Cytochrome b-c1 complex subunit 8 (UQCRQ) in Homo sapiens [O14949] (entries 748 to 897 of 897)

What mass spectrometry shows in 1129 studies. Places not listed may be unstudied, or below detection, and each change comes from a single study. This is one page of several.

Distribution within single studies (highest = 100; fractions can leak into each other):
• fractions of MDA-MB-231 cells: blebbisomes 100, motile vesicles 78, large extracellular vesicles 26, small extracellular vesicles 1

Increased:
• RTCB knockout vs non-targeting control, both pre-treated with interferon alpha, in human A549 lung adenocarcinoma cells pre-treated with interferon alpha: 1.6x (n=4)
• osteogenic induction for 14 days vs growth medium (day 0), mock control cells, in human ASC/TERT1 adipose-derived mesenchymal stem cells carrying an empty vector: 2.2x (n=3)
• osteogenic induction for 14 days vs growth medium (day 0), control shRNA cells, in human ASC/TERT1 adipose-derived mesenchymal stem cells carrying a control shRNA vector: 3.6x (n=3)
• HIV-1 and SARS-CoV-2 co-infection vs mock, in primary human brain astrocytes cultured from healthy cortical tissue: 1.3x (n=3)
• ARDS vs healthy control, in sorted CD14++CD16- classical blood monocytes of adults: 1.7x (n=4)
• adipogenic differentiation (14 days) vs undifferentiated, in human bone marrow-derived mesenchymal stromal cells expanded in culture: 2.8x (n=5)
• cortical organoids (IDMA medium) vs undifferentiated iPSCs, in 10-week cortical organoids differentiated from human induced pluripotent stem cells vs human induced pluripotent stem cells (UCLiOO017-A-1 line): 2.7x (n=3)
• cortical organoids (BrainPhys medium) vs undifferentiated iPSCs, in 10-week cortical organoids differentiated from human induced pluripotent stem cells vs human induced pluripotent stem cells (UCLiOO017-A-1 line): 3x (n=3)
• conversion into adipocyte-like cells vs non-converted fibroblasts, in normal human dermal fibroblasts cultured in vitro: 1.7x (n=6)
• rosiglitazone vs solvent control, in adipocytes differentiated in culture from stromal vascular fraction cells of human subcutaneous adipose tissue: 4.9x (n=7)
• Barrett's esophagus vs normal esophagus, in esophageal biopsies from humans: 3.1x (n=5)
• YRDC knockdown vs control knockdown, both in high threonine medium, in human GSC456 glioblastoma stem cells: 1.5x (n=4)
• gefitinib-resistant HCC827/GR vs parental HCC827, in human HCC827 lung adenocarcinoma cells: 1.8x (n=3)
• BRG1 knockout after 8 months vs early time point, in human HCT116 colorectal cancer cells: 1.8x (n=2)
• ATP5MG-tFT expression vs no fusion protein, in human HEK293 Flp-In T-REx cells: 1.8x (n=4)
• AOX expression in COX6B1 knockout vs COX6B1 knockout, in human HEK293 cells: 1.6x (n=3)
• TIMMDC1 knockout vs wild type, in human HEK293T cells: 1.7x (n=3)
• cysteine-free medium vs complete medium (24 h), in human HEK293T cells: 2.2x (n=4)
• MG132 vs DMSO in cysteine-free medium, in human HEK293T cells: 2.2x (n=4)
• HCMV infection (72 h) vs mock, in ZAP knockout cells, in human HFF-1 foreskin fibroblasts: 1.6x (n=4)
• RSL3 vs vehicle (DMSO), in human HT-1080 fibrosarcoma cells: 1.3x (n=3)
• PHD2 and GSTP1 double knockout vs control, in human HT29 colorectal cancer cells: 1.7x (n=3)
• MERS-CoV infection (24 h) vs mock, in human Huh7 hepatoma cells: 1.5x (n=3)
• Inflachromene (5 days) vs untreated, in proliferative early-passage human IMR90 lung fibroblasts: 1.7x (n=3)
• induced hepatocytes vs iPSCs, both control, in induced hepatocytes differentiated from human iPSCs in culture vs human induced pluripotent stem cells: 1.6x (n=5)
• Ngn2-induced neurons (18 days) vs hiPSCs, in human hiPSC-derived Ngn2-induced neurons vs human hiPSCs: 4.3x (n=2)
• 9 days of differentiation vs undifferentiated iPSCs, in human iPSC-derived NGN2-induced glial-free excitatory neurons (igNeurons) differentiated from iPSCs: 2x (n=3)
• day 21 vs day 15 of differentiation, in human iPSC-derived NGN2-induced glial-free excitatory neurons (igNeurons) differentiated from iPSCs: 1.5x (n=3)
• day 40 neurons vs undifferentiated iPSCs, in human iPSC-derived NGN2-induced glial-free excitatory neurons (igNeurons) differentiated from iPSCs: 3.4x (n=3)
• day 7 of neuronal induction vs undifferentiated iPSCs, in human iPSC-derived cells carrying doxycycline-inducible NGN2, cultured feeder-free: 1.7x (n=3)
• day 14 of neuronal induction vs undifferentiated iPSCs, in human iPSC-derived cells carrying doxycycline-inducible NGN2, cultured feeder-free: 1.9x (n=3)
• day 28 of neuronal differentiation vs undifferentiated iPSCs, in human KOLF2.1J iPSCs differentiated into neurons in culture: 2.7x (n=5)
• day 7 of differentiation vs day 0 iPSCs, in human Ff-I01 iPSCs differentiated into hepatocyte-like cells in 2D culture: 1.4x (n=3)
• day 9 of differentiation vs day 0 iPSCs, in human Ff-I01 iPSCs differentiated into hepatocyte-like cells in 2D culture: 1.6x (n=3)
• day 11 of differentiation vs day 0 iPSCs, in human Ff-I01 iPSCs differentiated into hepatocyte-like cells in 2D culture: 1.8x (n=3)
• day 13 of differentiation vs day 0 iPSCs, in human Ff-I01 iPSCs differentiated into hepatocyte-like cells in 2D culture: 2.6x (n=3); this study has 2 more such comparisons
• PMA vs untreated, in SNORD127-inactivated cells, in human K562 cells with SNORD127 gene inactivated: 2.6x (n=3)
• PMA vs untreated, in SNORD98-inactivated cells, in human K562 cells with SNORD98 gene inactivated: 2.9x (n=4)
• PMA vs untreated, in SNORD91A-inactivated cells, in human K562 cells with SNORD91A gene inactivated: 2.3x (n=4)
• imatinib-resistant ImR vs parental K562, both drug-free, in human K562 chronic myeloid leukemia cells and their imatinib-resistant derivative ImR: 1.8x (n=4)
• 50 µM forskolin (24 h) vs ethanol solvent control, in human KGN granulosa tumor cells: 1.5x (n=3)
• differentiation day 2 (48 h) vs proliferating myoblasts (day -1), in immortalized human KM155C25 skeletal muscle satellite cells: 1.4x (n=3)
• differentiation day 3 (72 h) vs proliferating myoblasts (day -1), in immortalized human KM155C25 skeletal muscle satellite cells: 1.5x (n=3)
• differentiation day 4 (96 h) vs proliferating myoblasts (day -1), in immortalized human KM155C25 skeletal muscle satellite cells: 1.5x (n=3)
• hepatocellular carcinoma vs intrahepatic cholangiocarcinoma on normal liver, in fresh-frozen tumour tissue from patients with liver or bile duct cancers: 1.8x (n=6)
• formalin-fixed paraffin-embedded vs fresh frozen preservation, in WHO grade I meningioma tumour tissue from patients: 1.8x (n=8)
• JPH203 vs untreated, in human MIA PaCa-2 pancreatic cancer cells: 1.3x (n=3)
• PMA (96 h) vs untreated, in human MO3.13 oligodendroglial cell line: 1.7x (n=3)
• MEK inhibitor (72 h) vs DMSO, in human high-grade serous ovarian cancer cells: 1.6x (n=3)
• RMC-7977 (168 h) vs DMSO, in human PANC-1 pancreatic cancer cells: 1.8x (n=3)
• day 59 duct-like organoids vs day 13 pancreatic progenitors, in pancreatic cells differentiated in vitro from human embryonic stem cell line HUES8: 1.6x (n=3)
• long-term zinc treatment vs untreated, in human PC-3 prostate cancer cells: 1.6x (n=3)
• day 8 vs day 0 of neuronal induction, 3D culture, in human ReNcell neural stem cells differentiated into neurons: 1.5x (n=2)
• day 18 vs day 0 of neuronal induction, 3D culture, in human ReNcell neural stem cells differentiated into neurons: 1.3x (n=2)
• differentiated vs undifferentiated, wild type, in human SH-SY5Y neuroblastoma cells: 2.3x (n=3)
• FT671 vs DMSO, undifferentiated, in human SH-SY5Y neuroblastoma cells: 2x (n=3)
• retinoic acid in 10% FBS for 6 days vs undifferentiated, in human SH-SY5Y neuroblastoma cells: 5.3x (n=3)
• retinoic acid then retinoic acid plus TPA in 10% FBS for 6 days vs undifferentiated, in human SH-SY5Y neuroblastoma cells: 4.1x (n=3)
• retinoic acid in 3% FBS for 6 days vs undifferentiated, in human SH-SY5Y neuroblastoma cells: 5.2x (n=3)
• retinoic acid then retinoic acid plus TPA in 3% FBS for 6 days vs undifferentiated, in human SH-SY5Y neuroblastoma cells: 3.6x (n=3)
• 2 days after wounding vs 1 day after wounding, in full-thickness skin biopsies from leg wounds of healthy older adults: 2.3x (n=14)
• PMA-differentiated M0 macrophages vs undifferentiated THP-1 monocytes, in PMA-differentiated human THP-1 macrophages vs human THP-1 cells: 3.3x (n=3)
• TA shRNA knockdown vs no knockdown, both with doxycycline for 9 days, in human WaGa Merkel cell carcinoma cells: 1.8x (n=3)

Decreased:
• TYW2 knockout vs wild type, in human A375 melanoma cells: 2.5x (n=6)
• LPS (24 h) vs untreated, in differentiated polarized monolayers of human ARPE-19 cells: 1.3x (n=3)
• Crohn's disease affected area vs control, in ascending colon biopsies from pediatric patients: 2.1x (n=32)
• ulcerative colitis affected area vs control, in ascending colon biopsies from pediatric patients: 2.1x (n=30)
• 7 days storage vs immediate processing, citrate tube, in large extracellular vesicles isolated from blood plasma of healthy adults: quantified only in Citrate 0 d (n=3)
• BT-549 triple-negative breast cancer cells vs non-tumorigenic MCF-10A cells, in human BT-549 breast cancer cells vs human MCF-10A breast epithelial cells: 3.2x (n=9)
• IMT1 (96 h) vs untreated, in cultured human cancer cells: 2.9x (n=5)
• primary colorectal cancer tumour vs normal colon tissue, in formalin-fixed paraffin-embedded tissue from colorectal cancer patients: 1.8x (n=16)
• embryoid bodies vs iPSCs, in embryoid bodies differentiated from human hi12 iPSCs vs human hi12 induced pluripotent stem cells: 1.3x (n=3)
• USP18 knockout vs wild type, both treated with IFN, in human HAP1 cells: 3.1x (n=3)
• MRPS27 knockout vs wild type, in human HEK293 cells: quantified only in wild-type (n=4)
• MRPS31 knockout vs wild type, in human HEK293 cells: quantified only in wild-type (n=4)
• GTPBP8 knockout vs wild type, in mitochondria isolated from human HEK293 cells: 3.4x (n=3)
• COX6B1 knockout vs wild type, in human HEK293 cells: 1.6x (n=3)
• ATP5F1B knockout vs wild type, in human HEK293 cells: 1.8x (n=3)
• AIFM1 knockout vs wild type, in AIFM1 complex size-exclusion fractions (100-200 kDa) of lysates from human HEK293T cells: quantified only in Wild type (n=4)
• HNF4A DNA-binding domain deletion vs wild type, at day 9, in hepatic progenitor cells (day 9 of differentiation) derived from human embryonic stem cells: 1.5x (n=4)
• HNF4A DNA-binding domain deletion vs wild type, at day 16, in immature hepatocytes (day 16 of differentiation) derived from human embryonic stem cells: 1.9x (n=4)
• day 1 vs day 0 of neuronal differentiation, in H9 human embryonic stem cells differentiating into induced neurons by NGN2 induction: 2.7x (n=2)
• day 2 vs day 0 of neuronal differentiation, in H9 human embryonic stem cells differentiating into induced neurons by NGN2 induction: 2.7x (n=2)
• day 4 vs day 0 of neuronal differentiation, in H9 human embryonic stem cells differentiating into induced neurons by NGN2 induction: 2.2x (n=2)
• day 6 vs day 0 of neuronal differentiation, in H9 human embryonic stem cells differentiating into induced neurons by NGN2 induction: 2.6x (n=2); this study has 3 more such comparisons
• Crohn's disease vs healthy control, in intestinal biopsies (ileum or colon) from newly diagnosed, treatment-naive patients and healthy controls: 2.3x (n=67)
• severe alcohol-related hepatitis vs healthy liver, in RIPA-soluble protein fraction of human liver tissue: 1.9x (n=11)
• LNCaP prostate cancer cells vs benign RWPE-1 cells, both in MEM, in human LNCaP prostate cancer cells vs human RWPE-1 benign prostate epithelial cells: 1.8x (n=3)
• CL1-5 cell line vs CL1-0 cell line, in membrane proteins from human lung adenocarcinoma cell lines: 1.9x (n=3)
• long-term estrogen-deprived (LTED) vs parental, both serum-starved and unstimulated, in human MCF7 breast cancer cells: 2.3x (n=3)
• long-term estrogen-deprived (LTED) cells in their own estrogen-free medium vs parental cells in normal medium, in human MCF7 breast cancer cells: 1.7x (n=3)
• long-term estrogen deprivation vs parental regular medium, in human MCF7 breast cancer cells: 1.7x (n=3)
• TR-57 (150 nM, 48 h) vs DMSO vehicle, in human MDA-MB-231 triple-negative breast cancer cells: 2.7x (n=11)
• MDA-MB-231 triple-negative breast cancer cells vs non-tumorigenic MCF-10A cells, in human MDA-MB-231 breast cancer cells vs human MCF-10A breast epithelial cells: 5.7x (n=9)
• COX4I1 sgRNA vs control sgRNA, in mitochondria isolated from human MOLM-13 Cas9-expressing leukemia cells: 1.4x (n=3)
• LPS (100 ng/ml, 4 h) vs unstimulated, in CD14+ monocytes purified from human peripheral blood and cultured 4 h in RPMI with 5% FCS: 4.1x (n=5)
• PC3 prostate cancer cells vs benign RWPE-1 cells, both in MEM, in human PC3 prostate cancer cells vs human RWPE-1 benign prostate epithelial cells: 1.5x (n=3)
• 48 h after enzymatic dissociation vs undissociated monolayer, in human induced pluripotent stem cell-derived retinal pigment epithelium monolayers: 1.4x (n=3)
• 500 nM decitabine vs untreated, in human SKOV3-IP1 ovarian cancer cells: 2.6x (n=3)
• periprosthetic joint infection vs non-infectious arthroplasty failure, in sonicate fluid from arthroplasty components removed at revision surgery from people: 2.2x (n=24)
• MZ1-resistant vs parental, in human SUM159 breast cancer cells: 1.8x (n=4)
• temozolomide for 21 days vs untreated, in human U251 glioblastoma cells under continuous temozolomide treatment: 1.8x (n=5)

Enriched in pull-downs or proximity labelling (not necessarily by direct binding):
• HA-SARS-CoV-2 ORF3 pull-down vs control pull-down, in anti-HA pull-downs from human A549 cells expressing HA-tagged viral proteins: 2.6x (n=4)
• TMEM126A-Flag pull-down vs wild-type control, digitonin, in anti-FLAG pull-downs from human cultured cells: 4.6x (n=3)
• PHB2-BirA*-Flag pull-down vs BirA*-Flag alone, in streptavidin pull-downs from human cultured cells expressing BirA*-Flag fusions: 4.2x (n=3)
• x-alk-IAA probe with UV vs DMSO vehicle, in neutravidin pull-downs of clicked probe-labeled proteins from human epithelial cancer cells: quantified only in x-alk-IAA UV (n=4)
• x-alk-IAA probe with UV vs without UV, in neutravidin pull-downs of clicked probe-labeled proteins from human epithelial cancer cells: quantified only in x-alk-IAA UV (n=4)
• wild-type envelope pull-down vs control pull-down, in anti-FLAG pull-downs from human HaCaT keratinocytes expressing FLAG-tagged dengue virus envelope protein: 3.7x (n=3)
• GFP-METTL9 pull-down vs GFP alone, in GFP-Trap pull-downs from human HEK-293 T-REx Flp-In cells: quantified only in GFP-METTL9 (n=3)
• wild-type iRhom2-3xHA pull-down vs GFP control, in anti-HA immunoprecipitates from human HEK293 cells stably expressing GFP or HA-tagged mouse iRhom2: 2.4x (n=3)
• AGT-Mi-expressing cells vs untransfected cells, anti-AGT pull-down, in anti-AGT immunoprecipitates from human HEK293 cells: 2.1x (n=3)
• FLAG-SFXN4 pull-down vs control pull-down, in anti-FLAG pull-downs from human HEK293 cells: 5.7x (n=3)
• wild-type GATAD1 pull-down vs non-induced control, in anti-FLAG pull-downs from human Flp-In T-REx HEK-293 cells expressing BirA-FLAG-GATAD1: 3.5x (n=3)
• GATAD1 S102P pull-down vs non-induced control, in anti-FLAG pull-downs from human Flp-In T-REx HEK-293 cells expressing BirA-FLAG-GATAD1: 2.1x (n=3)
• GATAD1 S102A pull-down vs non-induced control, in anti-FLAG pull-downs from human Flp-In T-REx HEK-293 cells expressing BirA-FLAG-GATAD1: 3.4x (n=3)
• RIPK2-miniTurbo pull-down vs GFP-miniTurbo, both DMSO, in streptavidin pull-downs of miniTurbo proximity labelling in human Flp-In T-REx 293 cells: 3x (n=3)
• NDUFAB1-FLAG pull-down vs wild-type control pull-down, in anti-FLAG pull-downs from human HEK293T cells: 4.4x (n=3)
• SFB-FAM134B pull-down vs SFB-empty pull-down, both with non-targeting siRNA, in pull-downs of SFB-tagged proteins from human HEK293T cells: 3.3x (n=3)
• Af1521 beads vs empty beads, with wild-type PARP14 expressed, in Af1521 macrodomain pull-downs from human HEK293T cells expressing YFP-PARP14 vs empty control-bead pull-downs from human HEK293T cells expressing YFP-PARP14: 3.3x (n=5, technical repeats)
• Af1521 beads vs empty beads, with macrodomain 1 mutant PARP14 expressed, in Af1521 macrodomain pull-downs from human HEK293T cells expressing YFP-PARP14 vs empty control-bead pull-downs from human HEK293T cells expressing YFP-PARP14: 3x (n=5, technical repeats)
• Vn-IRGQ-Vc-GABARAPL2 pull-down vs VnVc control pull-down, untreated, in anti-GFP pull-downs from human HEK293T cells expressing Vn-IRGQ and Vc-GABARAPL2 vs anti-GFP pull-downs from human HEK293T cells expressing VnVc-ORF control: 18x (n=3, technical repeats)
• Vn-IRGQ-Vc-GABARAPL2 pull-down vs VnVc control pull-down, both under EBSS starvation with bafilomycin A1 for the bait only, in anti-GFP pull-downs from human HEK293T cells expressing Vn-IRGQ and Vc-GABARAPL2 vs anti-GFP pull-downs from human HEK293T cells expressing VnVc-ORF control: 18x (n=3, technical repeats)
• anti-FUS IP vs anti-Flag control IP, FUS P525L mutant, arsenite-stressed, in immunoprecipitates from human induced pluripotent stem cells: quantified only in P525L arsenite FUS IP (n=3)
• NDP52 IP vs control IP, both irradiated, in human Group 3 medulloblastoma cells: 2.7x (n=3)
• PP-2 probe (5 µM) vs null probe (20 µM), in biotin-azide Neutravidin pull-downs of photo-crosslinked probe-labelled proteins from human SJSA-1 cells: 2.3x (n=4)
• GFP-VPS4a pull-down vs GFP control pull-down, in anti-GFP pull-downs from human U2OS cells: 6.6x (n=3)

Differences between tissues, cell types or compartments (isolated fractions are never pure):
• embryonal carcinoma cells vs foreskin fibroblasts, in Homo sapiens: 2.2x lower (n=3)
• density fraction 4 (endo-lysosomal-enriched EVs) vs fraction 1 (plasma membrane-enriched EVs), in extracellular vesicles isolated by density gradient from postmortem brain tissue of individuals with Alzheimer's disease: 3x higher (n=8)
• density fraction 7 (mitochondria-enriched EVs) vs fraction 4 (endo-lysosomal-enriched EVs), in extracellular vesicles isolated by density gradient from postmortem brain tissue of individuals with Alzheimer's disease: 7x higher (n=8)
• density fraction 8 vs fraction 1, in extracellular vesicles isolated by density gradient from postmortem brain tissue of individuals with Alzheimer's disease: 38x higher (n=5)
• membrane/organelle fraction vs cytosol, resting cells, in Homo sapiens CD4+ T cells: 2.6x higher (n=3)
• fibroblasts vs iPSCs, in Homo sapiens: 1.5x lower (n=3)
• nuclear fraction vs cytoplasmic fraction, in Homo sapiens HEK293F cells: quantified only in nucleus input (n=4)
• microsomes vs cell lysate, in human HEK293T cells expressing cleavable epitope-tagged SEC61b: 1.7x lower (n=3)
• hepatic stellate cells vs hepatocytes, in Homo sapiens: 12x lower (n=3)
• HepG2 cells vs PH5CH hepatocytes, in Homo sapiens: 1.7x higher (n=3)
• 30,000 g pellet vs 10,000 g pellet, in extracellular vesicles from conditioned medium of human Jurkat cells: 3.6x lower (n=3)
• KURAMOCHI vs OVSAHO cells, in Homo sapiens: 2.1x higher (n=6)
• KURAMOCHI vs NIHOVCAR3 cells, in Homo sapiens: 2.5x higher (n=6)
• KURAMOCHI vs CAOV3 cells, in Homo sapiens: 1.8x higher (n=6)
• liver sinusoidal endothelial cells vs hepatocytes, in Homo sapiens: 7.3x lower (n=3)
• MoVes vs small EVs, in extracellular vesicles from human MDA-MB-231 breast cancer cells: 180x higher (n=3)
• nucleus vs whole cell input, in human neural stem cells: 1.7x lower (n=4)
• hSYN1::dTomato+ neurons vs SOX2::EGFP+ progenitors at day 60, in Homo sapiens: 1.3x higher (n=3)
• hSYN1::dTomato+ neurons vs SOX2::EGFP+ progenitors at day 90, in Homo sapiens: 1.4x higher (n=3)
• PC3 vs 22RV1 cells, both vehicle controls in full medium, in Homo sapiens: 2.1x lower (n=2)
• skull vs pelvis, in Homo sapiens: 2x lower (n=15)
• type 2 vs type 1 fibres, before training, in Homo sapiens: 1.7x lower (n=4)
• white matter vs cortex in control brain, in laser-microdissected formalin-fixed post-mortem human brain tissue: 2.2x lower (n=3)